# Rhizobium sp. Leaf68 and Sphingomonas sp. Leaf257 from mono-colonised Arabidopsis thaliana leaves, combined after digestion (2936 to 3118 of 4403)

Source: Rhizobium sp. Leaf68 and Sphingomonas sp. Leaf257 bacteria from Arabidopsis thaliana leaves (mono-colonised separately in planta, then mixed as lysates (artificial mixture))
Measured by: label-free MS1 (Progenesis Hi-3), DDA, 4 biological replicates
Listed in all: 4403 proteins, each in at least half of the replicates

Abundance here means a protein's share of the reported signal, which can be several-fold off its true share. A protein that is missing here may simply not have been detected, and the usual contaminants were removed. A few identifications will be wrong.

Rank	Id	Protein name	Organism	Abundance (ppm)
2936	1736231.3.peg.3474	Glycerol-3-phosphate ABC transporter, ATP-binding protein UgpC (TC 3.A.1.1.3)	Rhizobium sp. Leaf68	14
2937	1736309.3.peg.3189	3-hydroxyisobutyrate dehydrogenase (EC 1.1.1.31)	Sphingomonas sp. Leaf257	14
2938	1736231.3.peg.1516	FIG035060: hypothetical protein	Rhizobium sp. Leaf68	14
2939	1736231.3.peg.3210	NLP/P60 family lipoprotein SMc02827	Rhizobium sp. Leaf68	14
2940	1736309.3.peg.2371	Exopolyphosphatase (EC 3.6.1.11)	Sphingomonas sp. Leaf257	14
2941	1736231.3.peg.3132	Membrane-bound lytic murein transglycosylase B	Rhizobium sp. Leaf68	14
2942	1736231.3.peg.676	ABC transporter, ATP-binding protein (cluster 3, basic aa/glutamine/opines)	Rhizobium sp. Leaf68	14
2943	1736231.3.peg.136	DNA polymerase III delta prime subunit (EC 2.7.7.7)	Rhizobium sp. Leaf68	14
2944	1736309.3.peg.3393	hypothetical protein	Sphingomonas sp. Leaf257	14
2945	1736231.3.peg.1326	hypothetical protein	Rhizobium sp. Leaf68	14
2946	1736309.3.peg.2550	Tryptophan halogenase	Sphingomonas sp. Leaf257	14
2947	1736309.3.peg.787	Dihydrolipoamide acyltransferase component of branched-chain alpha-keto acid dehydrogenase complex (EC 2.3.1.168)	Sphingomonas sp. Leaf257	14
2948	1736231.3.peg.598	ADP-ribose pyrophosphatase (EC 3.6.1.13)	Rhizobium sp. Leaf68	14
2949	1736231.3.peg.955	Molybdenum cofactor biosynthesis protein MoaB	Rhizobium sp. Leaf68	14
2950	1736231.3.peg.4396	Cation transport protein ChaC	Rhizobium sp. Leaf68	14
2951	1736231.3.peg.3916	Intracellular PHB depolymerase	Rhizobium sp. Leaf68	14
2952	1736231.3.peg.1291	Oxidoreductase, short-chain dehydrogenase/reductase family	Rhizobium sp. Leaf68	14
2953	1736231.3.peg.3814	L-malyl-CoA/beta-methylmalyl-CoA lyase	Rhizobium sp. Leaf68	14
2954	1736231.3.peg.1988	Ribosomal protein L11 methyltransferase	Rhizobium sp. Leaf68	14
2955	1736309.3.peg.888	Peptidase	Sphingomonas sp. Leaf257	13
2956	1736309.3.peg.505	Bll4295 protein	Sphingomonas sp. Leaf257	13
2957	1736309.3.peg.3832	Cytochrome oxidase biogenesis protein Cox11-CtaG, copper delivery to Cox1	Sphingomonas sp. Leaf257	13
2958	1736309.3.peg.3461	hypothetical protein	Sphingomonas sp. Leaf257	13
2959	1736309.3.peg.2728	Peptidyl-prolyl cis-trans isomerase (EC 5.2.1.8)	Sphingomonas sp. Leaf257	13
2960	1736231.3.peg.2305	D-3-phosphoglycerate dehydrogenase (EC 1.1.1.95)	Rhizobium sp. Leaf68	13
2961	1736309.3.peg.2571	Pyridoxal-5'-phosphate-dependent enzyme beta superfamily (fold type II)	Sphingomonas sp. Leaf257	13
2962	1736231.3.peg.1911	ABC transporter, ATP-binding protein (cluster 1, maltose/g3p/polyamine/iron)	Rhizobium sp. Leaf68	13
2963	1736231.3.peg.2249	hypothetical protein	Rhizobium sp. Leaf68	13
2964	1736231.3.peg.945	3-phosphoshikimate 1-carboxyvinyltransferase (EC 2.5.1.19)	Rhizobium sp. Leaf68	13
2965	1736309.3.peg.1946	Methylcrotonyl-CoA carboxylase carboxyl transferase subunit (EC 6.4.1.4)	Sphingomonas sp. Leaf257	13
2966	1736309.3.peg.2615	protein of unknown function DUF218	Sphingomonas sp. Leaf257	13
2967	1736231.3.peg.1020	DNA-3-methyladenine glycosylase (EC 3.2.2.20)	Rhizobium sp. Leaf68	13
2968	1736231.3.peg.4604	Amine oxidase, flavin-containing	Rhizobium sp. Leaf68	13
2969	1736231.3.peg.4450	hypothetical protein	Rhizobium sp. Leaf68	13
2970	1736231.3.peg.2478	Ribonucleotide reductase of class II (coenzyme B12-dependent) (EC 1.17.4.1)	Rhizobium sp. Leaf68	13
2971	1736231.3.peg.2247	Nucleoside-diphosphate-sugar epimerases	Rhizobium sp. Leaf68	13
2972	1736231.3.peg.390	Acyl-CoA dehydrogenase	Rhizobium sp. Leaf68	13
2973	1736231.3.peg.402	Polar-differentiation response regulator DivK	Rhizobium sp. Leaf68	13
2974	1736309.3.peg.1508	Trehalose-6-phosphate phosphatase (EC 3.1.3.12)	Sphingomonas sp. Leaf257	13
2975	1736231.3.peg.1878	YpfJ protein, zinc metalloprotease superfamily	Rhizobium sp. Leaf68	13
2976	1736309.3.peg.2065	hypothetical protein	Sphingomonas sp. Leaf257	13
2977	1736309.3.peg.785	Branched-chain alpha-keto acid dehydrogenase, E1 component, alpha subunit (EC 1.2.4.4)	Sphingomonas sp. Leaf257	13
2978	1736309.3.peg.2264	hypothetical protein	Sphingomonas sp. Leaf257	13
2979	1736309.3.peg.177	RNA polymerase sigma-70 factor	Sphingomonas sp. Leaf257	13
2980	1736231.3.peg.384	Protein PhnA	Rhizobium sp. Leaf68	13
2981	1736309.3.peg.1271	UPF0246 protein YaaA	Sphingomonas sp. Leaf257	13
2982	1736231.3.peg.3215	Imidazolonepropionase (EC 3.5.2.7)	Rhizobium sp. Leaf68	13
2983	1736231.3.peg.2555	Cytoplasmic copper homeostasis protein CutC	Rhizobium sp. Leaf68	13
2984	1736231.3.peg.1830	SAM-dependent methyltransferase, MidA	Rhizobium sp. Leaf68	13
2985	1736309.3.peg.859	Glutathione S-transferase	Sphingomonas sp. Leaf257	13
2986	1736309.3.peg.1995	4-hydroxy-3-methylbut-2-enyl diphosphate reductase (EC 1.17.7.4)	Sphingomonas sp. Leaf257	13
2987	1736231.3.peg.2534	hypothetical protein	Rhizobium sp. Leaf68	13
2988	1736231.3.peg.873	Bll5268 protein	Rhizobium sp. Leaf68	13
2989	1736309.3.peg.3361	hypothetical protein	Sphingomonas sp. Leaf257	13
2990	1736231.3.peg.3023	tRNA (guanine(46)-N(7))-methyltransferase (EC 2.1.1.33)	Rhizobium sp. Leaf68	13
2991	1736231.3.peg.667	Transcription regulator [contains diacylglycerol kinase catalytic domain]	Rhizobium sp. Leaf68	13
2992	1736309.3.peg.2717	hypothetical protein	Sphingomonas sp. Leaf257	13
2993	1736231.3.peg.2435	NAD-dependent formate dehydrogenase alpha subunit	Rhizobium sp. Leaf68	13
2994	1736309.3.peg.3124	Uncharacterized protein YjgR	Sphingomonas sp. Leaf257	13
2995	1736309.3.peg.2967	Transcriptional regulator PA2737, MerR family	Sphingomonas sp. Leaf257	13
2996	1736231.3.peg.3903	Maf-like protein	Rhizobium sp. Leaf68	13
2997	1736231.3.peg.629	Methyltransferase, FkbM family	Rhizobium sp. Leaf68	13
2998	1736231.3.peg.1364	1,4-alpha-glucan (glycogen) branching enzyme, GH-13-type (EC 2.4.1.18)	Rhizobium sp. Leaf68	13
2999	1736309.3.peg.2180	hypothetical protein	Sphingomonas sp. Leaf257	13
3000	1736309.3.peg.1661	alpha-galactosidase (EC 3.2.1.22)	Sphingomonas sp. Leaf257	13
3001	1736231.3.peg.4455	Domain of unknown function / LuxR family DNA-binding domain	Rhizobium sp. Leaf68	13
3002	1736309.3.peg.1576	hypothetical protein	Sphingomonas sp. Leaf257	13
3003	1736309.3.peg.2384	Nitrogen regulation protein NtrY (EC 2.7.3.-)	Sphingomonas sp. Leaf257	13
3004	1736309.3.peg.2938	23S rRNA (uridine(2552)-2'-O)-methyltransferase (EC 2.1.1.166)	Sphingomonas sp. Leaf257	13
3005	1736309.3.peg.1184	CzcABC family efflux RND transporter, membrane fusion protein	Sphingomonas sp. Leaf257	13
3006	1736309.3.peg.2839	hypothetical protein	Sphingomonas sp. Leaf257	13
3007	1736309.3.peg.2404	hypothetical protein	Sphingomonas sp. Leaf257	13
3008	1736309.3.peg.910	FIG00003370: Multicopper polyphenol oxidase	Sphingomonas sp. Leaf257	13
3009	1736231.3.peg.1783	FIG003492: Threonine dehydrogenase and related Zn-dependent dehydrogenases	Rhizobium sp. Leaf68	13
3010	1736309.3.peg.464	Phosphopantetheine adenylyltransferase (EC 2.7.7.3)	Sphingomonas sp. Leaf257	13
3011	1736231.3.peg.4099	hypothetical protein	Rhizobium sp. Leaf68	12
3012	1736309.3.peg.2345	Sensor histidine kinase ChvG (EC 2.7.3.-)	Sphingomonas sp. Leaf257	12
3013	1736231.3.peg.1584	hypothetical protein	Rhizobium sp. Leaf68	12
3014	1736231.3.peg.4456	putative GerE/LuxR family transcriptional regulator	Rhizobium sp. Leaf68	12
3015	1736309.3.peg.2959	Para-aminobenzoate synthase, aminase component (EC 2.6.1.85) / Aminodeoxychorismate lyase (EC 4.1.3.38)	Sphingomonas sp. Leaf257	12
3016	1736231.3.peg.1632	hypothetical protein	Rhizobium sp. Leaf68	12
3017	1736231.3.peg.3579	ABC transporter, substrate-binding protein (cluster 5, nickel/peptides/opines)	Rhizobium sp. Leaf68	12
3018	1736309.3.peg.227	Mlr0480 protein	Sphingomonas sp. Leaf257	12
3019	1736309.3.peg.2496	hypothetical protein	Sphingomonas sp. Leaf257	12
3020	1736231.3.peg.4199	hypothetical protein	Rhizobium sp. Leaf68	12
3021	1736309.3.peg.2874	hypothetical protein	Sphingomonas sp. Leaf257	12
3022	1736309.3.peg.1101	hypothetical protein	Sphingomonas sp. Leaf257	12
3023	1736309.3.peg.1767	Two-component transcriptional response regulator SMc02366, LuxR family	Sphingomonas sp. Leaf257	12
3024	1736309.3.peg.2066	putative transcriptional regulators, CopG/Arc/MetJ family	Sphingomonas sp. Leaf257	12
3025	1736231.3.peg.3108	Uncharacterized sugar kinase	Rhizobium sp. Leaf68	12
3026	1736231.3.peg.3343	Cyclic di-GMP binding protein precursor	Rhizobium sp. Leaf68	12
3027	1736231.3.peg.3016	Methionyl-tRNA formyltransferase (EC 2.1.2.9)	Rhizobium sp. Leaf68	12
3028	1736309.3.peg.2340	Recombination protein RecR	Sphingomonas sp. Leaf257	12
3029	1736309.3.peg.2540	hypothetical protein	Sphingomonas sp. Leaf257	12
3030	1736309.3.peg.3000	Cell-division-associated, ABC-transporter-like signaling protein FtsE	Sphingomonas sp. Leaf257	12
3031	1736309.3.peg.758	beta-galactosidase (EC 3.2.1.23)	Sphingomonas sp. Leaf257	12
3032	1736231.3.peg.361	hypothetical protein	Rhizobium sp. Leaf68	12
3033	1736231.3.peg.1148	RNA polymerase ECF-type sigma factor	Rhizobium sp. Leaf68	12
3034	1736309.3.peg.1575	hypothetical protein	Sphingomonas sp. Leaf257	12
3035	1736309.3.peg.3405	hypothetical protein	Sphingomonas sp. Leaf257	12
3036	1736309.3.peg.4053	Na(+)/H(+) antiporter	Sphingomonas sp. Leaf257	12
3037	1736309.3.peg.2379	hypothetical protein	Sphingomonas sp. Leaf257	12
3038	1736231.3.peg.3993	BUG/TctC family periplasmic protein	Rhizobium sp. Leaf68	12
3039	1736309.3.peg.3433	Glutathione peroxidase (EC 1.11.1.9) @ Thioredoxin peroxidase (EC 1.11.1.15)	Sphingomonas sp. Leaf257	12
3040	1736231.3.peg.1156	UDP-glucuronate 5'-epimerase (EC 5.1.3.12)	Rhizobium sp. Leaf68	12
3041	1736231.3.peg.894	Signal recognition particle GTPase	Rhizobium sp. Leaf68	12
3042	1736309.3.peg.3942	CarD-like transcriptional regulator	Sphingomonas sp. Leaf257	12
3043	1736309.3.peg.1204	hypothetical protein	Sphingomonas sp. Leaf257	12
3044	1736231.3.peg.1133	Sulfate and thiosulfate import ATP-binding protein CysA (EC 3.6.3.25)	Rhizobium sp. Leaf68	12
3045	1736231.3.peg.1498	MotA/TolQ/ExbB proton channel family protein, probably associated with flagella	Rhizobium sp. Leaf68	12
3046	1736231.3.peg.2465	Ribulose-phosphate 3-epimerase (EC 5.1.3.1)	Rhizobium sp. Leaf68	12
3047	1736309.3.peg.1910	Protein containing domains DUF403	Sphingomonas sp. Leaf257	12
3048	1736309.3.peg.422	Ribonuclease III (EC 3.1.26.3)	Sphingomonas sp. Leaf257	12
3049	1736309.3.peg.2650	hypothetical protein	Sphingomonas sp. Leaf257	12
3050	1736231.3.peg.2422	Pyridoxamine 5'-phosphate oxidase family protein	Rhizobium sp. Leaf68	12
3051	1736309.3.peg.1738	FIG070318: hypothetical protein	Sphingomonas sp. Leaf257	12
3052	1736231.3.peg.3015	tRNA pseudouridine(38-40) synthase (EC 5.4.99.12)	Rhizobium sp. Leaf68	12
3053	1736231.3.peg.3074	Cytochrome O ubiquinol oxidase subunit I (EC 1.10.3.-)	Rhizobium sp. Leaf68	12
3054	1736231.3.peg.3812	3-isopropylmalate dehydratase small subunit (EC 4.2.1.33)	Rhizobium sp. Leaf68	12
3055	1736309.3.peg.818	Uncharacterized protein GguC	Sphingomonas sp. Leaf257	12
3056	1736231.3.peg.4187	FOG: PAS/PAC domain	Rhizobium sp. Leaf68	12
3057	1736231.3.peg.1921	3-demethylubiquinone-9 3-methyltransferase	Rhizobium sp. Leaf68	12
3058	1736309.3.peg.1468	Uronate isomerase (EC 5.3.1.12)	Sphingomonas sp. Leaf257	12
3059	1736309.3.peg.2186	Uncharacterized ABC1 family protein Rsph17029_4038	Sphingomonas sp. Leaf257	12
3060	1736309.3.peg.2956	Peptide-methionine (S)-S-oxide reductase MsrA (EC 1.8.4.11)	Sphingomonas sp. Leaf257	12
3061	1736309.3.peg.3931	Uncharacterized protein, possibly involved in aromatic compounds catabolism	Sphingomonas sp. Leaf257	12
3062	1736309.3.peg.2051	FrmR: Negative transcriptional regulator of formaldehyde detoxification operon	Sphingomonas sp. Leaf257	12
3063	1736231.3.peg.4449	Transcriptional regulator, AcrR family	Rhizobium sp. Leaf68	12
3064	1736309.3.peg.3105	Thymidylate synthase (EC 2.1.1.45)	Sphingomonas sp. Leaf257	12
3065	1736309.3.peg.1070	hypothetical protein	Sphingomonas sp. Leaf257	12
3066	1736309.3.peg.3672	hypothetical protein	Sphingomonas sp. Leaf257	12
3067	1736231.3.peg.2452	Exodeoxyribonuclease III (EC 3.1.11.2)	Rhizobium sp. Leaf68	12
3068	1736309.3.peg.2513	hypothetical protein	Sphingomonas sp. Leaf257	12
3069	1736231.3.peg.2159	L-alanine-DL-glutamate epimerase (EC 5.1.1.n1)	Rhizobium sp. Leaf68	12
3070	1736231.3.peg.3775		Rhizobium sp. Leaf68	12
3071	1736231.3.peg.4317	hypothetical protein	Rhizobium sp. Leaf68	12
3072	1736309.3.peg.995	PQQ-dependent oxidoreductase, gdhB family	Sphingomonas sp. Leaf257	12
3073	1736231.3.peg.885	4-hydroxy-3-methylbut-2-enyl diphosphate reductase (EC 1.17.7.4)	Rhizobium sp. Leaf68	12
3074	1736231.3.peg.4279	N-acetylmuramic acid ABC transporter, substrate-binding protein	Rhizobium sp. Leaf68	12
3075	1736231.3.peg.4251	NAD(P) transhydrogenase subunit beta (EC 1.6.1.2)	Rhizobium sp. Leaf68	12
3076	1736231.3.peg.822	Chloride channel protein	Rhizobium sp. Leaf68	12
3077	1736309.3.peg.1100	PQQ-dependent oxidoreductase, gdhB family	Sphingomonas sp. Leaf257	12
3078	1736231.3.peg.852	MBL-fold metallo-hydrolase superfamily	Rhizobium sp. Leaf68	12
3079	1736231.3.peg.88	Triosephosphate isomerase (EC 5.3.1.1)	Rhizobium sp. Leaf68	12
3080	1736309.3.peg.1972	hypothetical protein	Sphingomonas sp. Leaf257	12
3081	1736231.3.peg.3235	Alpha-D-ribose 1-methylphosphonate 5-triphosphate synthase subunit PhnI (EC 2.7.8.37)	Rhizobium sp. Leaf68	11
3082	1736309.3.peg.2350	RNA methyltransferase Atu0341	Sphingomonas sp. Leaf257	11
3083	1736309.3.peg.2140	hypothetical protein	Sphingomonas sp. Leaf257	11
3084	1736309.3.peg.2803	probable sufite oxidase (EC 1.8.3.1)	Sphingomonas sp. Leaf257	11
3085	1736231.3.peg.2453	Methyl-accepting chemotaxis protein	Rhizobium sp. Leaf68	11
3086	1736231.3.peg.1031	16S rRNA (uracil(1498)-N(3))-methyltransferase (EC 2.1.1.193)	Rhizobium sp. Leaf68	11
3087	1736309.3.peg.1971	hypothetical protein	Sphingomonas sp. Leaf257	11
3088	1736231.3.peg.3258	METAL-ACTIVATED PYRIDOXAL ENZYME	Rhizobium sp. Leaf68	11
3089	1736309.3.peg.856	5-aminolevulinate synthase (EC 2.3.1.37)	Sphingomonas sp. Leaf257	11
3090	1736309.3.peg.2048	hypothetical protein	Sphingomonas sp. Leaf257	11
3091	1736231.3.peg.1124	Flagellar motor switch protein FliN	Rhizobium sp. Leaf68	11
3092	1736309.3.peg.3501	hypothetical protein	Sphingomonas sp. Leaf257	11
3093	1736231.3.peg.999	FMN adenylyltransferase (EC 2.7.7.2) / Riboflavin kinase (EC 2.7.1.26)	Rhizobium sp. Leaf68	11
3094	1736231.3.peg.4610	Ferric iron ABC transporter, iron-binding protein	Rhizobium sp. Leaf68	11
3095	1736309.3.peg.3726	cAMP-binding proteins - catabolite gene activator and regulatory subunit of cAMP-dependent protein kinases	Sphingomonas sp. Leaf257	11
3096	1736309.3.peg.1093	hypothetical protein	Sphingomonas sp. Leaf257	11
3097	1736231.3.peg.3958	Aliphatic sulfonate monooxygenase family, FMNH2- or F420-dependent	Rhizobium sp. Leaf68	11
3098	1736231.3.peg.2439	Protein-L-isoaspartate O-methyltransferase (EC 2.1.1.77)	Rhizobium sp. Leaf68	11
3099	1736231.3.peg.39	Queuine tRNA-ribosyltransferase (EC 2.4.2.29)	Rhizobium sp. Leaf68	11
3100	1736231.3.peg.2571	hypothetical protein	Rhizobium sp. Leaf68	11
3101	1736231.3.peg.3294	Porphobilinogen synthase (EC 4.2.1.24)	Rhizobium sp. Leaf68	11
3102	1736231.3.peg.2789	ABC transporter, substrate-binding protein (cluster 5, nickel/peptides/opines)	Rhizobium sp. Leaf68	11
3103	1736231.3.peg.2984	Transketolase, C-terminal section (EC 2.2.1.1)	Rhizobium sp. Leaf68	11
3104	1736309.3.peg.2388	Nucleoside triphosphate pyrophosphohydrolase MazG (EC 3.6.1.8)	Sphingomonas sp. Leaf257	11
3105	1736231.3.peg.718	Dehydrogenase	Rhizobium sp. Leaf68	11
3106	1736309.3.peg.3206	UDP-N-acetylmuramate--L-alanine ligase (EC 6.3.2.8)	Sphingomonas sp. Leaf257	11
3107	1736231.3.peg.4646	Small heat shock protein	Rhizobium sp. Leaf68	11
3108	1736309.3.peg.3624	FIG006611: nucleotidyltransferase	Sphingomonas sp. Leaf257	11
3109	1736231.3.peg.2215	Molybdopterin molybdenumtransferase (EC 2.10.1.1)	Rhizobium sp. Leaf68	11
3110	1736231.3.peg.3429	Mannonate dehydratase (EC 4.2.1.8)	Rhizobium sp. Leaf68	11
3111	1736231.3.peg.766	hypothetical protein	Rhizobium sp. Leaf68	11
3112	1736231.3.peg.1728	3-hydroxybutyrate dehydrogenase (EC 1.1.1.30)	Rhizobium sp. Leaf68	11
3113	1736231.3.peg.2436	Sulfur carrier protein FdhD	Rhizobium sp. Leaf68	11
3114	1736231.3.peg.4484	Dihydropyrimidinase (EC 3.5.2.2) @ D-hydantoinase (EC 3.5.2.2)	Rhizobium sp. Leaf68	11
3115	1736231.3.peg.2177	ATP/GTP-binding site motif A	Rhizobium sp. Leaf68	11
3116	1736231.3.peg.3673	Outer membrane component of TAM transport system	Rhizobium sp. Leaf68	11
3117	1736309.3.peg.2771	Glutamine cyclotransferase	Sphingomonas sp. Leaf257	11
3118	1736309.3.peg.1074	hypothetical protein	Sphingomonas sp. Leaf257	11